# Isolated cortical microvessels compared with bulk cortex in healthy adult humans (rows 1–460 of 2765)

Cortical tissue from young healthy adult donors was split: part was lysed whole, and the rest was used to purify microvessels by homogenisation and dextran density centrifugation. Both were analysed by label-free data-independent mass spectrometry. The comparison shows which proteins are concentrated in the vascular compartment relative to brain parenchyma.

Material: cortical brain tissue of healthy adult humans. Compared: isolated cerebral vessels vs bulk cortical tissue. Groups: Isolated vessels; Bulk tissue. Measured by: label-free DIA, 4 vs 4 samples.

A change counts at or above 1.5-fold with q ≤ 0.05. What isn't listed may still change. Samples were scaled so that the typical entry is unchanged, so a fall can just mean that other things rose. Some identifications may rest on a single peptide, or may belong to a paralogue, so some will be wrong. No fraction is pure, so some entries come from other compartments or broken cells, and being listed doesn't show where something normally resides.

Of 5560 proteins compared, 1410 were higher and 1355 lower in “Isolated vessels” than in “Bulk tissue”.

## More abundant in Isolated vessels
gene	accession	factor	q
CLDN5	O00501	250×	2e-05
AOC3	Q16853	110×	2e-05
CAV1	Q03135	110×	2e-05
SLC6A13	Q9NSD5	100×	3e-05
S100A10	P60903	99×	5e-05
CAVIN3	Q969G5	97×	0.0001
ALPL	P05186	85×	2e-05
COL15A1	P39059	82×	0.0002
EBP	Q15125	68×	0.005
ANXA2	P07355	67×	2e-05
CD34	P28906	64×	2e-05
ABCB1	P08183	63×	2e-05
STING1	Q86WV6	62×	4e-05
ANPEP	P15144	60×	2e-05
GIMAP1	Q8WWP7	59×	2e-05
SLC2A4	P14672	58×	0.0007
ITGA1	P56199	57×	2e-05
ABCG2	Q9UNQ0	56×	2e-05
IFITM3	Q01628	53×	6e-05
SEC11A	P67812	50×	2e-05
MYOF	Q9NZM1	47×	2e-05
GGT5	P36269	46×	2e-05
HSPA12B	Q96MM6	46×	2e-05
TM6SF1	Q9BZW5	45×	0.0003
PTGDR2	Q9Y5Y4	43×	0.0002
EFEMP2	O95967	43×	0.0007
SLC2A1	P11166	43×	2e-05
ESAM	Q96AP7	43×	3e-05
SUSD2	Q9UGT4	43×	2e-05
CKMT2	P17540	43×	0.0002
F11R	Q9Y624	42×	2e-05
COL4A2	P08572	41×	0.001
ERAP2	Q6P179	41×	0.001
COLEC12	Q5KU26	41×	2e-05
TMEM109	Q9BVC6	40×	0.001
SQOR	Q9Y6N5	40×	2e-05
LMOD1	P29536	38×	6e-05
PODXL	O00592	38×	2e-05
ARSL	P51690	37×	0.0004
COL18A1	P39060	37×	2e-05
CAVIN1	Q6NZI2	36×	2e-05
ANXA3	P12429	34×	3e-05
UTP3	Q9NQZ2	33×	0.001
LAMA4	Q16363	33×	2e-05
LAMC1	P11047	33×	2e-05
KANK2	Q63ZY3	33×	4e-05
SLC6A12	P48065	30×	3e-05
ANXA1	P04083	30×	6e-05
CD151	P48509	30×	3e-05
SERPINH1	P50454	30×	3e-05
LAMB2	P55268	30×	2e-05
WLS	Q5T9L3	30×	0.0002
HLA-H	P01893	30×	0.0004
OCLN	Q16625	29×	5e-05
PECAM1	P16284	29×	2e-05
SLC16A3	O15427	28×	0.0005
COL1A1	P02452	28×	0.002
MGAT1	P26572	28×	0.0002
ITIH5	Q86UX2	27×	4e-05
AEBP1	Q8IUX7	27×	0.001
TESC	Q96BS2	27×	6e-05
ENG	P17813	27×	0.0002
SORBS3	O60504	27×	3e-05
VIM	P08670	26×	3e-05
HLA-E	P13747	26×	6e-05
BCAP31	P51572	26×	0.0001
TGFB1I1	O43294	26×	0.0002
COL14A1	Q05707	26×	0.0001
KANK3	Q6NY19	25×	6e-05
PLAT	P00750	24×	5e-05
PDLIM7	Q9NR12	24×	9e-05
FCGRT	P55899	24×	0.0002
CYBRD1	Q53TN4	24×	9e-05
NID1	P14543	23×	4e-05
SLC27A3	Q5K4L6	23×	0.003
TAP1	Q03518	23×	3e-05
NID2	Q14112	23×	3e-05
ANO10	Q9NW15	23×	3e-05
NDC1	Q9BTX1	22×	0.0002
TMEM19	Q96HH6	22×	0.0008
RHAG	Q02094	22×	0.0003
PLA2G4A	P47712	22×	0.002
ITGB1	P05556	22×	4e-05
LAMA2	P24043	22×	3e-05
ITGA3	P26006	22×	4e-05
VSIR	Q9H7M9	22×	0.001
ANXA4	P09525	21×	6e-05
EOGT	Q5NDL2	21×	0.0006
ITGA7	Q13683	21×	3e-05
CLEC14A	Q86T13	21×	0.0002
SOAT1	P35610	21×	0.009
CAVIN2	O95810	21×	3e-05
LRCH4	O75427	21×	0.003
ENTPD1	P49961	21×	3e-05
TNS2	Q63HR2	21×	0.0001
MFGE8	Q08431	20×	5e-05
ZMPSTE24	O75844	20×	6e-05
ITGA5	P08648	20×	5e-05
VWF	P04275	20×	4e-05
FBLN7	Q53RD9	20×	7e-05
SLC19A1	P41440	20×	0.0002
MMRN2	Q9H8L6	20×	7e-05
INTS11	Q5TA45	20×	0.0002
TAPBP	O15533	19×	3e-05
ITGB6	P18564	19×	7e-05
MPDU1	O75352	19×	4e-05
EHD2	Q9NZN4	19×	5e-05
PDGFRB	P09619	19×	3e-05
CDH5	P33151	19×	9e-05
CNN1	P51911	19×	0.0003
SSPN	Q14714	18×	5e-05
SLC43A3	Q8NBI5	18×	0.005
MFSD10	Q14728	18×	0.0007
SLC7A1	P30825	17×	6e-05
STAB1	Q9NY15	17×	0.0001
C4BPA	P04003	17×	0.0001
MYH11	P35749	17×	0.01
LGALS7	P47929	17×	0.002
SORBS2	O94875	17×	0.0002
ITGA6	P23229	17×	4e-05
ITM2A	O43736	17×	0.0008
GGT1	P19440	17×	3e-05
POMT1	Q9Y6A1	17×	0.01
INTS8	Q75QN2	17×	0.004
MELTF	P08582	17×	4e-05
RHOC	P08134	16×	0.0002
SEC61A1	P61619	16×	0.0001
FLT1	P17948	16×	0.003
MYO1B	O43795	16×	0.002
TPM1	P09493	16×	0.0006
SCARB1	Q8WTV0	16×	4e-05
MGST2	Q99735	16×	0.004
TFRC	P02786	16×	9e-05
CEMIP2	Q9UHN6	16×	0.0001
TAP2	Q03519	16×	0.0005
PROCR	Q9UNN8	16×	9e-05
STOM	P27105	15×	3e-05
TMX1	Q9H3N1	15×	4e-05
STARD3	Q14849	15×	0.01
PLSCR1	O15162	15×	0.0002
MYO1C	O00159	15×	0.0002
TPM4	P67936	15×	0.0007
TMEM51	Q9NW97	15×	0.003
TSPAN9	O75954	15×	0.0002
ITGB3	P05106	15×	0.008
CA4	P22748	15×	3e-05
SPCS1	Q9Y6A9	15×	0.001
BST2	Q10589	15×	3e-05
MPO	P05164	15×	0.001
CALD1	Q05682	15×	8e-05
MRGPRF	Q96AM1	15×	0.0002
TSPAN4	O14817	15×	0.0002
SLC25A24	Q6NUK1	15×	3e-05
ENPEP	Q07075	15×	0.0006
SLC5A6	Q9Y289	14×	5e-05
EMC4	Q5J8M3	14×	0.002
BCAM	P50895	14×	0.0001
BGN	P21810	14×	0.0002
INTS6	Q9UL03	14×	0.003
DDX27	Q96GQ7	14×	0.0002
COL6A3	P12111	14×	0.0009
TINAGL1	Q9GZM7	14×	0.001
PML	P29590	14×	4e-05
WDR18	Q9BV38	14×	7e-05
TNS1	Q9HBL0	13×	8e-05
HEATR1	Q9H583	13×	0.01
MED1	Q15648	13×	0.006
ALG6	Q9Y672	13×	0.003
B3GNT2	Q9NY97	13×	0.01
DHRS7	Q9Y394	13×	6e-05
AGRN	O00468	13×	7e-05
TRA2A	Q13595	13×	0.0002
PLXDC1	Q8IUK5	13×	9e-05
OLFML3	Q9NRN5	13×	0.0007
CTDSP1	Q9GZU7	13×	0.003
NUP85	Q9BW27	13×	0.0001
TMCO1	Q9UM00	13×	0.0007
KAT7	O95251	13×	0.004
SLCO2B1	O94956	13×	7e-05
HSPG2	P98160	13×	0.0004
TMEM205	Q6UW68	13×	0.0006
SERPINB5	P36952	13×	0.01
THBS1	P07996	12×	0.0004
HLA-B	P01889	12×	4e-05
SLC4A1	P02730	12×	0.0001
SMPD4	Q9NXE4	12×	0.0003
AIFM2	Q9BRQ8	12×	0.001
VCL	P18206	12×	0.0001
TSPO	P30536	12×	0.0002
PARVB	Q9HBI1	12×	0.007
ICAM1	P05362	12×	0.0001
TRPM4	Q8TD43	12×	0.006
TMEM123	Q8N131	12×	8e-05
CEBPZ	Q03701	12×	0.003
ARL6IP1	Q15041	12×	0.006
EPB42	P16452	11×	0.0002
MED17	Q9NVC6	11×	0.01
RRAS	P10301	11×	6e-05
FLNA	P21333	11×	7e-05
NELFCD	Q8IXH7	11×	0.0005
LBR	Q14739	11×	9e-05
JTB	O76095	11×	0.0006
EMG1	Q92979	11×	0.0002
ADGRF5	Q8IZF2	11×	0.006
NES	P48681	11×	0.0006

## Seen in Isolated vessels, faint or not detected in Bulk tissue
gene	accession	replicates_detected
CAV2	P51636	4/4
NDUFA4L2	Q9NRX3	4/4
PTGES	O14684	4/4
CALHM5	Q8N5C1	4/4
ATP2A3	Q93084	4/4
EVA1C	P58658	4/4
CASQ2	O14958	4/4
GPER1	Q99527	4/4
PXDN	Q92626	4/4
CCRL2	O00421	4/4
SLC66A2	Q8N2U9	4/4
TBL3	Q12788	4/4
APOL3	O95236	4/4
SLC22A3	O75751	4/4
S1PR3	Q99500	4/4
NRM	Q8IXM6	4/4
SF3B6	Q9Y3B4	4/4
CAMP	P49913	4/4
EVA1B	Q9NVM1	4/4
PLP2	Q04941	4/4
BNIP1	Q12981	4/4
AGTRAP	Q6RW13	4/4
EMCN	Q9ULC0	4/4
FZD6	O60353	4/4
GP1BB	P13224	4/4
MMP9	P14780	4/4
LMBR1	Q8WVP7	4/4
VMA12	Q8N511	4/4
SGMS1	Q86VZ5	4/4
KDELR1	P24390	4/4
IMP3	Q9NV31	4/4
LHFPL2	Q6ZUX7	4/4
THOC7	Q6I9Y2	4/4
DNAJC1	Q96KC8	4/4
INTS2	Q9H0H0	4/4
BAK1	Q16611	4/4
SLC1A5	Q15758	4/4
NGDN	Q8NEJ9	4/4
TAF4	O00268	4/4

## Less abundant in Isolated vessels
gene	accession	factor	q
MAG	P20916	53×	2e-05
MIF	P14174	50×	2e-05
BCAS1	O75363	40×	8e-05
MOG	Q16653	38×	2e-05
CADM4	Q8NFZ8	34×	6e-05
OPALIN	Q96PE5	32×	8e-05
MOBP	Q13875	30×	0.0009
MAPT	P10636	28×	2e-05
TPPP	O94811	28×	2e-05
PEBP1	P30086	26×	2e-05
MAP6D1	Q9H9H5	25×	0.0002
ERMN	Q8TAM6	25×	6e-05
CKB	P12277	24×	3e-05
ANLN	Q9NQW6	23×	0.0001
DPYSL2	Q16555	23×	2e-05
PSAT1	Q9Y617	23×	2e-05
BIN1	O00499	22×	4e-05
ALDOC	P09972	22×	3e-05
MAP6	Q96JE9	22×	3e-05
GOT1	P17174	22×	3e-05
RIDA	P52758	22×	0.0005
NRCAM	Q92823	21×	2e-05
CBR1	P16152	21×	3e-05
PPIA	P62937	20×	2e-05
CNP	P09543	20×	3e-05
AMER2	Q8N7J2	20×	0.0001
PGM2L1	Q6PCE3	20×	3e-05
DPYSL4	O14531	19×	0.0001
GPD1	P21695	19×	0.0002
CRMP1	Q14194	19×	2e-05
UBE2V2	Q15819	19×	4e-05
HINT1	P49773	19×	0.0001
SLC39A12	Q504Y0	19×	0.005
FXYD7	P58549	19×	0.0007
TPPP3	Q9BW30	19×	4e-05
RIMBP2	O15034	18×	0.004
CA2	P00918	18×	2e-05
PMP2	P02689	17×	9e-05
PHYHIPL	Q96FC7	17×	3e-05
DPYSL3	Q14195	17×	3e-05
ACOT7	O00154	17×	4e-05
KCNA1	Q09470	17×	0.0002
DPYSL5	Q9BPU6	16×	6e-05
CLEC2L	P0C7M8	16×	0.001
NECTIN1	Q15223	16×	0.0001
ASRGL1	Q7L266	16×	0.0001
FABP7	O15540	15×	0.001
CCDC25	Q86WR0	15×	0.002
PIN1	Q13526	15×	0.0001
NFASC	O94856	15×	3e-05
VCAN	P13611	15×	6e-05
ACYP2	P14621	15×	0.0001
CSRP1	P21291	15×	3e-05
UCHL1	P09936	15×	0.0003
MBP	P02686	15×	0.0001
ABAT	P80404	15×	7e-05
GAP43	P17677	15×	5e-05
GDA	Q9Y2T3	15×	0.0001
SIRPA	P78324	14×	6e-05
SHTN1	A0MZ66	14×	0.0002
CLDN11	O75508	14×	3e-05
STMN1	P16949	14×	4e-05
ZC2HC1A	Q96GY0	14×	0.0002
UBE2V1	Q13404	14×	4e-05
QDPR	P09417	14×	0.0003
MAP2	P11137	14×	4e-05
PHPT1	Q9NRX4	14×	0.0004
GPI	P06744	14×	7e-05
PTPRZ1	P23471	13×	3e-05
GPR158	Q5T848	13×	0.0002
CADM3	Q8N126	13×	5e-05
PTGDS	P41222	13×	0.0002
OXR1	Q8N573	13×	4e-05
LDHB	P07195	13×	3e-05
NEDD8	Q15843	13×	0.001
NCAN	O14594	13×	7e-05
GCSH	P23434	13×	0.003
ALDH1L1	O75891	13×	0.0002
TUBB3	Q13509	13×	4e-05
SEZ6L	Q9BYH1	13×	0.0003
RGN	Q15493	13×	0.001
PGM1	P36871	13×	4e-05
SCRN1	Q12765	13×	3e-05
ATP1A3	P13637	13×	7e-05
SEPTIN3	Q9UH03	13×	0.0003
MAP7	Q14244	13×	0.001
KCNA2	P16389	13×	0.0002
ASPA	P45381	13×	0.0004
ENSA	O43768	12×	0.005
CADM2	Q8N3J6	12×	7e-05
COTL1	Q14019	12×	0.002
GPRIN1	Q7Z2K8	12×	0.0009
ADAM22	Q9P0K1	12×	0.0002
PLEKHB1	Q9UF11	12×	0.001
UBE2E2	Q96LR5	12×	0.003
GAPDH	P04406	12×	7e-05
ADAM23	O75077	12×	0.0002
PRDX1	Q06830	12×	3e-05
PTPRN	Q16849	12×	0.004
SVOP	Q8N4V2	12×	0.003
GLUL	P15104	12×	0.0001
PAK1	Q13153	12×	6e-05
DDT	P30046	12×	0.0001
FKBP1A	P62942	12×	6e-05
PRRT2	Q7Z6L0	12×	9e-05
AMPH	P49418	12×	4e-05
CXADR	P78310	12×	0.0002
CNTN2	Q02246	12×	0.0002
PGK1	P00558	12×	5e-05
MDH1	P40925	11×	6e-05
PGD	P52209	11×	9e-05
ALDH1L2	Q3SY69	11×	0.002
NDRG4	Q9ULP0	11×	0.0002
ACAT2	Q9BWD1	11×	7e-05
GLO1	Q04760	11×	6e-05
CNTNAP1	P78357	11×	6e-05
CYB5R2	Q6BCY4	11×	0.0002
IGHV3-15	A0A0B4J1V0	11×	0.003
PRPH	P41219	11×	0.0001
CSPG5	O95196	11×	0.003
PFAS	O15067	11×	0.004
RTKN	Q9BST9	11×	0.003
ENO1	P06733	11×	0.0001
ENOPH1	Q9UHY7	11×	0.0004
SNCB	Q16143	11×	0.004
SNAP91	O60641	11×	6e-05
CORO1A	P31146	11×	0.0001
ATOX1	O00244	11×	0.002
FABP3	P05413	11×	0.0002
TBCB	Q99426	11×	0.0002
SEC14L2	O76054	11×	0.0003
SYNJ1	O43426	11×	6e-05
PGP	A6NDG6	11×	0.002
CA1	P00915	11×	9e-05
CNRIP1	Q96F85	11×	7e-05
CNDP1	Q96KN2	11×	0.001
RAP1GAP2	Q684P5	11×	0.0004
CST3	P01034	11×	7e-05
PTGR2	Q8N8N7	11×	0.001
ITPK1	Q13572	11×	0.0003
SNCA	P37840	11×	0.0003
ACAN	P16112	11×	0.0003
PTPN11	Q06124	11×	0.0003
HEPACAM	Q14CZ8	11×	0.0002
SH3BGRL	O75368	11×	9e-05
TCEAL3	Q969E4	11×	0.001
FSCN1	Q16658	11×	6e-05
PACSIN1	Q9BY11	11×	0.0001
ATP1B1	P05026	11×	6e-05
ALDOA	P04075	11×	6e-05
CDKN1B	P46527	11×	0.006
NEO1	Q92859	11×	0.0004
CARNS1	A5YM72	11×	0.0003
TKT	P29401	10×	6e-05
PKM	P14618	10×	0.0002
TNR	Q92752	10×	8e-05
CRYL1	Q9Y2S2	10×	0.0003
ACYP1	P07311	10×	0.03
OMG	P23515	10×	8e-05
SCN2B	O60939	10×	0.0003
AK1	P00568	10×	7e-05
MAP1B	P46821	10×	7e-05
AARS1	P49588	10×	0.0001
MAP2K1	Q02750	10×	5e-05
CCDC39	Q9UFE4	10×	0.002
WASF1	Q92558	10×	0.0002
UBE2L3	P68036	10×	0.0002
PAFAH1B2	P68402	10×	7e-05
MAPRE3	Q9UPY8	10×	6e-05
OLA1	Q9NTK5	10×	6e-05
GCLC	P48506	10×	0.0004
CA14	Q9ULX7	10×	0.0003
L1CAM	P32004	9.9×	0.0002
SORD	Q00796	9.9×	0.0003
HAPLN1	P10915	9.9×	0.0003
NCAM2	O15394	9.9×	0.0001
PDXP	Q96GD0	9.8×	0.0001
NUDT14	O95848	9.8×	0.005
CHL1	O00533	9.8×	9e-05
PCMT1	P22061	9.8×	7e-05
CD200	P41217	9.8×	0.0003
USP14	P54578	9.8×	6e-05
TPI1	P60174	9.7×	6e-05
DPP6	P42658	9.7×	0.0002
SCN3B	Q9NY72	9.6×	0.001
SIRT2	Q8IXJ6	9.6×	7e-05
NECAP1	Q8NC96	9.6×	0.0002
NRGN	Q92686	9.6×	0.0001
ZFYVE21	Q9BQ24	9.5×	0.003
PRDX6	P30041	9.5×	9e-05
MVD	P53602	9.5×	0.0003
BCAN	Q96GW7	9.5×	7e-05
SGIP1	Q9BQI5	9.5×	0.0003
HSPH1	Q92598	9.5×	6e-05
SEZ6L2	Q6UXD5	9.4×	0.003
NUDT3	O95989	9.4×	0.0003
RBBP9	O75884	9.4×	0.006
PPM1A	P35813	9.4×	0.0004
NEFM	P07197	9.4×	0.0002
MAP1A	P78559	9.3×	7e-05
CHGB	P05060	9.2×	0.004
S100B	P04271	9.2×	0.006
HAGH	Q16775	9.2×	0.0001
PARK7	Q99497	9.2×	0.0001

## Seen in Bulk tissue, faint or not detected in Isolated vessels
gene	accession	replicates_detected
UBE2D2	P62837	4/4
EVI2A	P22794	4/4
EFNB3	Q15768	4/4
ACY3	Q96HD9	4/4
FKBP1B	P68106	4/4
SCN8A	Q9UQD0	4/4
KCNA3	P22001	4/4
PRR36	Q9H6K5	4/4
TCEAL6	Q6IPX3	4/4
FCHO1	O14526	4/4
WIPF3	A6NGB9	4/4
PCNT	O95613	4/4

Proteins higher in vessels include the endothelial tight-junction protein claudin-5, ESAM, CD34, caveolins, the glucose transporter GLUT1 and the efflux pumps ABCB1 and ABCG2, all hallmarks of the blood–brain barrier. Lower proteins are dominated by oligodendrocyte and myelin components (MAG, MOG, MOBP, OPALIN, ermin) and neuronal proteins such as tau. The difference reflects cell composition: the vessel fraction also includes pericytes, smooth muscle and astrocyte endfeet and is rich in nuclei, so histones and other nuclear proteins appear higher.